## Gallus gallus Uncharacterized protein (ITIH3)

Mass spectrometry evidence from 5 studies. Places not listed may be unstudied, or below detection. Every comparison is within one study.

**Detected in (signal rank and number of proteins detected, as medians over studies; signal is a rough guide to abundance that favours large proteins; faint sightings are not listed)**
- blood plasma	#26 of 410 (2 studies, 24 to 29)
- liver	#2000 of 5300 (1 study)

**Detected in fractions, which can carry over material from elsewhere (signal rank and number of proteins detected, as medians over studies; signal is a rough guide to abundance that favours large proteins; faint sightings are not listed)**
- egg yolk, extracellular vesicles	#96 of 490 (1 study)

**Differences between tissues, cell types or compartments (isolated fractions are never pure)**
- migrasomes (collagen) vs cell body, in Gallus gallus embryo cells: 2.5x lower (n=3)
- migrasomes (trypsin) vs cell body, in Gallus gallus embryo cells: 2.3x lower (n=2)